# Serum metabolites in children with acute myeloid leukemia at diagnosis (negative-ion LC-MS)

Serum was taken at diagnosis, before chemotherapy, from children with acute myeloid leukemia enrolled in a treatment trial, and analysed by reversed-phase liquid chromatography–mass spectrometry in negative ion mode. Negative-mode detection favours acidic compounds such as organic acids, sulfates and fatty acids. The cohort included both patients who later responded to chemotherapy and patients who did not.

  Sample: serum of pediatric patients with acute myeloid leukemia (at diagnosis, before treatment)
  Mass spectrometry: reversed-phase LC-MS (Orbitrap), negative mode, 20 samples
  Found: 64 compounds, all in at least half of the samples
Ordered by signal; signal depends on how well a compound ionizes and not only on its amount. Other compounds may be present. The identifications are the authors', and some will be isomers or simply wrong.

Glyceraldehyde or Lactic acid; Uric acid; 2-Hydroxyisobutyric acid; p-Cresol sulfate; Pyroglutamic acid; Hexose; Hypoxanthine; Glutamine; Cysteinesulfinic acid; Aspartic acid; Glyceraldehyde; Gluconic acid or Gulonolactone; Succinic acid; Taurine; Glyceric acid; Tryptophan; Allantoin; Threonine or Homoserine; N-Acetylglycine; Xanthine; Tyrosine; Linoleic acid; Pentose; Citric acid; Creatine; Malic acid; Uridine; Inosine; Arachidonic acid.
Citrulline; Glucuronic acid or Glucuronolactone or Galacturonic acid; N-Acetylalanine; Valine; Sarcosine or beta-Alanine; Homovanillic acid; Glycolic acid; Docosahexaenoic acid; 3-(2-Hydroxyphenyl)propanoic acid; Cysteic acid; Creatinine; 4-Hydroxybenzaldehyde; Leucine; Carnitine; Isoleucine; N-Acetylaspartic acid; 3-Methyl-2-oxovaleric acid; N-Acetylmannosamine; 3-Hydroxyphenylacetic acid; 4-Methyl-2-oxopentanoic acid; Uracil; Disaccharide; Arginine; Isocitric acid; Citramalic acid; 5-Aminolevulinic acid; Serine; Fumaric acid; Proline.
Glucaric acid; Quinic acid; Tartaric acid; Glycocholic acid; Nicotinamide; Methionine: seen in 17 of 20.

The strongest signal is the feature annotated as lactic acid or glyceraldehyde, most likely lactate, which circulates at high levels in blood; uric acid follows. Gut microbe-derived compounds such as p-cresol sulfate rank prominently, along with 2-hydroxyisobutyric acid and pyroglutamic acid. Ionization efficiency differs between compounds, so ranks reflect detector response as much as concentration.